## Caenorhabditis elegans gst-42 Probable maleylacetoacetate isomerase

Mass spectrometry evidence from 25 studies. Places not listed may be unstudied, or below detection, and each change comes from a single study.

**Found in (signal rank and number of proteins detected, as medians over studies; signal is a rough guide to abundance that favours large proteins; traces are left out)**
• dauer larva — no. 410 of 3100 (1 study)
• larva — no. 540 of 3300 (1 study)
• L4 larva — no. 1100 of 6000 (1 study)
• whole worm — no. 580 of 1400 (1 study)
• whole body — no. 1200 of 5100 (7 studies, 730 to 1900)
• young adult — no. 1400 of 5200 (2 studies, 1000 to 1700)
• whole organism — no. 1200 of 4100 (6 studies, 510 to 1900)
• whole animal — no. 1600 of 4700 (4 studies, 690 to 2800)
• gonad — no. 1200 of 2500 (1 study)
• adult worm — no. 1200 of 2100 (1 study)
• gravid adult — no. 2100 of 3400 (1 study)

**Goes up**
• single whole adult Caenorhabditis elegans worms; adult day 5 vs adult day 1: 2x (n=11)
• whole adult C. elegans worms; daf-2(e1370) vs wild type, both at day 15 of adulthood: 2x (n=4)

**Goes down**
• single whole adult Caenorhabditis elegans worms; adult day 10 vs adult day 5: 2.9x (n=10)
• insoluble protein aggregates from Caenorhabditis elegans; day 6 vs day 0, wild type: 2.4x (n=3)
• whole adult Caenorhabditis elegans worms fed E. coli HT115; adult day 12 vs adult day 2, both control RNAi: 2x (n=5)
• young adult Caenorhabditis elegans worms; vhl-1(ok161) mutant vs wild type: 1.6x (n=3)
• whole 4-day-old adult Caenorhabditis elegans EG1285 unc-47p::GFP GABAergic reporter worms; 200 µg/mL silica nanoparticles vs water mock control: 2x (n=6)